## DOCK7 (Dedicator of cytokinesis protein 7) in Homo sapiens (entries 1 to 230 of 921)

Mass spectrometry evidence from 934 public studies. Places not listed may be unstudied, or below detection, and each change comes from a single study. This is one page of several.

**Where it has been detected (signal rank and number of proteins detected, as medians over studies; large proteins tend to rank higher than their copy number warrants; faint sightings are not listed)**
K029A cells | #60 of 6600 (1 study)
iPSC-derived retinal pigment epithelium | #300 of 7600 (1 study)
MEL202 R625G-DEG cells | #370 of 7900 (1 study)
MRC-5 cells (Homo sapiens with Simian adenovirus Y25 with Severe acute respiratory syndrome coronavirus 2) | #320 of 5900 (1 study)
iPSC-derived neural cells | #390 of 8300 (1 study)
giant cell tumor of bone cells | #360 of 7000 (1 study)
LM2 cells | #370 of 7400 (1 study)
osteoblasts | #370 of 7100 (1 study)
TIG-3 cells | #380 of 6700 (1 study)
osteosarcoma cells | #400 of 7100 (1 study)
iPSC-derived neuronal cells | #420 of 7600 (1 study)
testis | #410 of 5700 (1 study)
HFFF-TERT fibroblasts (Homo sapiens with Human betaherpesvirus 5) | #470 of 7000 (2 studies, 400 to 530)
HFFF-TERT fibroblasts (Homo sapiens with human cytomegalovirus) | #420 of 5800 (1 study)
NCI-H1568 cells | #510 of 7200 (1 study)
UPMM3 cells | #350 of 3200 (1 study)
fibroblasts (Homo sapiens with Murine respirovirus) | #530 of 7300 (1 study)
UPMM2 cells | #370 of 3000 (1 study)
kidney tubular epithelial cells | #660 of 9200 (1 study)
HFFF2 cells (Homo sapiens with Human betaherpesvirus 5) | #590 of 6800 (1 study)
midbrain organoids | #580 of 6300 (1 study)
SaOS-2 cells | #640 of 7000 (1 study)
ovarian clear cell carcinoma cells | #600 of 6100 (1 study)
D283 Med cells | #760 of 9600 (1 study)
fibroblasts (Homo sapiens with human cytomegalovirus) | #640 of 6600 (1 study)
1BR3-hTERT cells | #680 of 7400 (1 study)
SNU-C5 cells (Homo sapiens with Escherichia coli) | #770 of 9100 (1 study)
GSC456 glioblastoma stem cells | #690 of 7000 (1 study)
renal proximal tubular epithelial cells (Homo sapiens with BK polyomavirus) | #720 of 7500 (1 study)
HFFF2 cells | #690 of 6700 (1 study)
renal proximal tubular epithelial cells | #740 of 7500 (1 study)
cultured breast cell line | #710 of 6900 (1 study)
SNU-C5 cells | #790 of 8000 (1 study)
MRC-5 cells | #620 of 4700 (2 studies, 330 to 900)
bone marrow mesenchymal stem cells | #680 of 5500 (2 studies, 250 to 1100)
mesangial cells | #780 of 6800 (1 study)
LS180 cells | #980 of 11000 (1 study)
BT-549 cells | #720 of 5900 (4 studies, 260 to 880)
epithelial cells | #510 of 2900 (1 study)
Hs 578T cells | #710 of 5600 (2 studies, 520 to 910)
iPSC-derived astrocytes (Homo sapiens with JC polyomavirus) | #830 of 7600 (1 study)
Huh7 cells (Homo sapiens with SARS coronavirus) | #770 of 6500 (1 study)
retinal pigment epithelium | #810 of 7100 (1 study)
brain organoids (Homo sapiens with Oropouche virus) | #710 of 5200 (1 study)
fibroblasts (Homo sapiens with Human betaherpesvirus 5) | #830 of 6900 (1 study)
cortical organoids | #720 of 4900 (4 studies, 250 to 1900)
KCNR cells | #1000 of 8700 (1 study)
cancer cell lines | #900 of 6900 (2 studies, 660 to 1100)
HPAC cells | #860 of 6100 (1 study)
Mast97 cells | #1000 of 8700 (1 study)
UM-UC-3 cells | #710 of 4100 (2 studies, 590 to 830)
Huh7 cells (Homo sapiens with MERS coronavirus) | #920 of 6900 (1 study)
GAMG cells | #960 of 7000 (2 studies, 920 to 1000)
bone marrow stromal stem cells | #700 of 3700 (1 study)
urothelial cells | #1000 of 7500 (1 study)
head and neck squamous cell carcinoma tumor | #1100 of 9200 (1 study)
UPMD2 cells | #650 of 3200 (1 study)
urothelial cells (Homo sapiens with BK polyomavirus) | #1000 of 7500 (1 study)
medulloblastoma tumor | #1100 of 8300 (1 study)
metastatic pancreatic ductal adenocarcinoma tumor | #1000 of 7000 (1 study)
A-498 cells | #1000 of 7400 (1 study)
hTERT RPE-1 cells | #1000 of 7100 (3 studies, 460 to 1800)
bladder cancer cell lines | #860 of 4900 (1 study)
HFF-1 cells (Homo sapiens with Human betaherpesvirus 5) | #880 of 5100 (1 study)
HFFF-TERT fibroblasts | #1000 of 6900 (2 studies, 560 to 1500)
DKFZ-BT40 cells | #940 of 5600 (1 study)
cervical squamous cell carcinoma cells | #1000 of 6300 (1 study)
BT-20 cells | #1100 of 8100 (1 study)
small airway | #640 of 2600 (1 study)
BJ-5ta cells | #1000 of 6400 (1 study)
HFFF-TERT fibroblasts (Homo sapiens with Vaccinia virus) | #1100 of 6900 (2 studies, 570 to 1500)
nasal mucosa | #800 of 4000 (1 study)
pancreatic neuroendocrine neoplasm | #1100 of 7000 (1 study)
SNU-423 cells | #1100 of 6600 (1 study)
A549-hACE2 cells (Homo sapiens with Severe acute respiratory syndrome coronavirus 2) | #1100 of 6700 (1 study)
glioblastoma cells | #1100 of 6800 (4 studies, 600 to 2200)
medulloblastoma | #1200 of 7700 (2 studies, 1000 to 1300)
KBM-7 cells | #1200 of 7500 (1 study)
hippocampus | #1000 of 5300 (1 study)
DKFZ-BT66 cells | #1100 of 5700 (1 study)
iPSC-derived cortical neurons | #1100 of 5500 (2 studies, 410 to 1700)
NCI-H1650 cells | #830 of 3300 (1 study)
1321N1 cells | #1500 of 11000 (1 study)
KYSE-270 cells | #1300 of 8300 (1 study)
embryoid bodies | #1200 of 7200 (1 study)
adipose-derived stem cells | #810 of 3100 (1 study)
A549-hACE2 cells | #1200 of 6700 (1 study)
WM239A cells | #1200 of 7200 (1 study)
hESC-derived organoids | #1200 of 7200 (1 study)
Panc 10.05 cells | #1100 of 5500 (1 study)
Tig120 fibroblasts | #870 of 3500 (1 study)
valve interstitial cells | #1300 of 7600 (1 study)
451Lu cells | #950 of 4000 (1 study)
293T cells (Homo sapiens with Severe acute respiratory syndrome coronavirus 2) | #1300 of 7600 (1 study)
NALM-6 cells | #1400 of 8100 (1 study)
MAST109 cells | #1500 of 8700 (1 study)
SH-SY5Y cells | #1300 of 7100 (15 studies, middle half 560 to 1800)
synovial membrane | #1300 of 7000 (1 study)
LX-2 cells | #1300 of 7300 (2 studies, 720 to 2000)
SCC13 cells | #1000 of 4400 (1 study)
low-grade serous ovarian cancer cells | #930 of 3400 (1 study)
HLE-B3 cells | #1100 of 4600 (1 study)
U251 cells | #1200 of 5400 (3 studies, 970 to 1600)
HCCLM3 cells | #1200 of 5800 (1 study)
Hep3B2.1-7 cells | #1300 of 6600 (1 study)
lentoid bodies | #1500 of 8700 (1 study)
tumor pericytes | #1200 of 5600 (1 study)
MDA-MB-231-LM2 cells | #1200 of 5600 (1 study)
PSN1 cells | #1500 of 8900 (1 study)
H1792 cells | #880 of 2900 (1 study)
ARPE-19 cells | #1300 of 6600 (2 studies, 720 to 1900)
A549 cells (Homo sapiens with Simian adenovirus Y25 with Severe acute respiratory syndrome coronavirus 2) | #1300 of 6400 (1 study)
pancreatic islets | #1300 of 5800 (2 studies, 1200 to 1300)
pancreatic duct-like organoids | #1200 of 5200 (2 studies)
HaCaT cells (Homo sapiens with Human alphaherpesvirus 1) | #1300 of 5800 (1 study)
Ishikawa cells | #1200 of 5400 (2 studies, 600 to 1900)
OECM-1 cells | #1400 of 6700 (1 study)
intestinal epithelial cell monolayers | #1200 of 5500 (1 study)
hepatic stellate cells | #1400 of 6400 (1 study)
iPSC-derived myoblasts | #1300 of 5700 (1 study)
synovial fibroblasts | #1300 of 6000 (1 study)
CA1 region of hippocampus | #1200 of 5300 (1 study)
meibomian gland carcinoma cells | #1100 of 3800 (1 study)
A673 cells | #1300 of 5900 (2 studies, 950 to 1700)
cancer-associated fibroblasts | #1400 of 6700 (2 studies, 610 to 2200)
soleus muscle | #1300 of 5800 (1 study)
colon organoids | #1300 of 5400 (2 studies, 550 to 2000)
A549 cells (Homo sapiens with Human adenovirus C serotype 5) | #1300 of 5600 (1 study)
H4 cells | #1300 of 5100 (1 study)
TEX cells | #1400 of 6800 (1 study)
proximal tubular epithelial cells | #1400 of 6400 (1 study)
MKL-1 cells (Homo sapiens with Merkel cell polyomavirus) | #1100 of 3900 (1 study)
A549 cells (Homo sapiens with Influenza B virus) | #1300 of 5300 (1 study)
NB1 cells | #1700 of 8300 (2 studies, 520 to 2800)
SK-MEL-28 cells | #1600 of 7000 (2 studies, 940 to 2200)
SK-N-SH cells (Homo sapiens with Severe acute respiratory syndrome coronavirus 2) | #1300 of 4600 (1 study)
induced neurons | #1400 of 5900 (5 studies, 530 to 2100)
luminal progenitor cells | #1400 of 5800 (1 study)
T24 cells | #1700 of 7700 (2 studies, 920 to 2400)
iPSC-derived cardiac cells | #1600 of 6800 (1 study)
NBL-S cells | #1200 of 3900 (1 study)
trophectoderm-like cells | #1800 of 8600 (1 study)
SU.86.86 cells | #1700 of 7900 (1 study)
SiHa cells (Homo sapiens with Human papillomavirus type 16) | #1200 of 3900 (1 study)
SK-N-BE(2) cells (Homo sapiens with Human alphaherpesvirus 3) | #1400 of 5600 (1 study)
U-87 MG cells | #1400 of 5200 (4 studies, 1100 to 3200)
enteroids | #1500 of 6300 (1 study)
pluripotent stem cell-derived neurons | #1200 of 4100 (1 study)
GP2d cells | #1500 of 6200 (1 study)
differentiated neurons | #1100 of 3200 (1 study)
kidney tubulointerstitium | #1600 of 6800 (1 study)
RC-K8 cells | #1700 of 7800 (1 study)
organotypic epidermis | #1600 of 6700 (1 study)
OMM2.3 cells | #1100 of 3300 (1 study)
pancreatic tumor | #1800 of 8200 (2 studies, 1700 to 1900)
OE33 cells | #1400 of 5500 (1 study)
HaCaT cells | #1800 of 8400 (3 studies, 1300 to 3200)
mesenchymal stem cells | #1600 of 6300 (3 studies, 810 to 1600)
fibroblasts | #1500 of 5700 (6 studies, 540 to 2600)
HFE145 cells | #960 of 2400 (1 study)
MNT-1 cells | #1500 of 5800 (2 studies, 980 to 2000)
embryonic stem cells | #1700 of 7200 (5 studies, 570 to 4100)
RH36 cells | #1300 of 4300 (1 study)
RKO cells | #1700 of 7000 (5 studies, 540 to 3000)
LNCaP AI cells | #1600 of 6700 (1 study)
iPSC-derived neurons | #1700 of 6800 (6 studies, 910 to 2300)
MO3.13 cells | #1000 of 2600 (2 studies, 420 to 1700)
HAP1 cells | #1700 of 7100 (11 studies, middle half 1100 to 2600)
astrocytes (Homo sapiens with Severe acute respiratory syndrome coronavirus 2) | #1500 of 5600 (1 study)
NLF cells | #1200 of 3600 (1 study)
Huh7 cells (Homo sapiens with Severe acute respiratory syndrome coronavirus 2) | #1600 of 5900 (2 studies, 1100 to 2100)
melanoma | #1800 of 7300 (3 studies, 1300 to 2700)
N/TERT-1 keratinocytes | #1700 of 6900 (1 study)
pancreatic cancer cells | #1700 of 6300 (3 studies, 890 to 2400)
HUVEC-CS cells | #1600 of 5900 (1 study)
dermal fibroblasts | #1600 of 5700 (9 studies, middle half 1300 to 1700)
KM12L4a cells | #1600 of 5600 (1 study)
skin fibroblasts | #1300 of 4100 (9 studies, middle half 1100 to 1600)
CHLA-266 cells | #1100 of 2700 (1 study)
SKOV3-IP1 cells | #1700 of 6300 (1 study)
astrocytes (Homo sapiens with Human immunodeficiency virus 1 with Severe acute respiratory syndrome coronavirus 2) | #1600 of 5600 (1 study)
bone marrow mesenchymal progenitor cells | #1200 of 3500 (1 study)
VCaP cells | #1700 of 6300 (2 studies, 1000 to 2300)
293T cells | #1600 of 5400 (2 studies, 1300 to 1800)
RPE1 cells | #1300 of 3800 (4 studies, 1100 to 1600)
MDA-MB-231 cells | #1500 of 4700 (33 studies, middle half 1000 to 2000)
granulosa cells | #1500 of 4600 (3 studies, 1300 to 2000)
CHME3 cells | #1300 of 3800 (1 study)
SK-N-BE(2) cells | #1700 of 6600 (2 studies, 1400 to 2100)
iPSC-derived astrocytes | #1800 of 6800 (4 studies, 1100 to 4200)
HK-2 cells (Homo sapiens with Severe acute respiratory syndrome coronavirus 2) | #1400 of 4300 (1 study)
HEL92.1.7 cells | #1600 of 5800 (1 study)
KURAMOCHI cells | #1500 of 5100 (1 study)
MKN45 cells | #1100 of 2400 (1 study)
MCF10A cells | #1700 of 6300 (7 studies, 860 to 3200)
colorectal tumor | #2000 of 8000 (2 studies, 620 to 3300)
ERα-CALUX cells | #1500 of 4700 (1 study)
trophectoderm stem cells | #1200 of 3000 (1 study)
femoral artery | #1300 of 3600 (1 study)
kidney organoids | #1400 of 3800 (2 studies, 860 to 1900)
tumor | #1800 of 6200 (1 study)
dental pulp stem cells | #1500 of 4400 (1 study)
neuroepithelial stem cells | #1300 of 3200 (1 study)
MDA-MB-468 cells | #1800 of 6200 (4 studies, 1500 to 2600)
SK-MEL-239 cells | #1500 of 4700 (1 study)
iPSC-derived midbrain progenitor cells | #1800 of 6700 (1 study)
cultured adipocytes | #1700 of 6000 (1 study)
T47D cells | #1700 of 5700 (4 studies, 1400 to 3900)
SCaBER cells | #1600 of 5400 (1 study)
MelJuSo cells | #1600 of 5000 (2 studies, 880 to 2300)
LGG275 astrocytoma cells | #1600 of 5300 (1 study)
glioma stem cells | #1900 of 7000 (3 studies, 1600 to 2200)
A2780 cells | #2000 of 7300 (3 studies, 1600 to 2500)
SNU-387 cells | #1800 of 6300 (2 studies, 380 to 3300)
N/TERT keratinocytes | #1600 of 4700 (1 study)
ReN-derived astrocytes | #1100 of 2300 (1 study)
T-ALL cells | #2000 of 7500 (1 study)
astrocytes | #1600 of 4800 (2 studies, 1400 to 1800)
A549-ACE2 cells | #1800 of 5700 (3 studies, 1100 to 3700)
COR-L24 cells | #2200 of 8500 (1 study)
SUM159PT cells | #1800 of 6000 (4 studies, 1100 to 3000)
placenta barrier model | #2000 of 7000 (1 study)
A549-ACE2 cells (Homo sapiens with Severe acute respiratory syndrome coronavirus 2) | #1800 of 5700 (3 studies, 1000 to 3800)
HT-1080 cells | #1900 of 6600 (4 studies, 760 to 2700)
ES-2 cells | #1600 of 4800 (1 study)
glioblastoma stem cells | #1400 of 3400 (1 study)
MD55A3 cells | #2100 of 7700 (1 study)
Huh7 cells | #2000 of 7400 (9 studies, middle half 1300 to 2900)
iPSC-derived dopaminergic neurons | #2200 of 8800 (1 study)
bronchial epithelial cells | #1800 of 5500 (1 study)